**4-Aminobutyraldehyde**

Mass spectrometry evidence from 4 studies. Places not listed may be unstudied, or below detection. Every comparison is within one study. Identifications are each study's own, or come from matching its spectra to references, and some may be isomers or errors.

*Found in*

  prostate (Homo sapiens) | 1 study
  CAR T cells (Homo sapiens) | 1 study
  bone marrow (Mus musculus) | 1 study
  cultured cells (Mycobacterium tuberculosis) | 1 study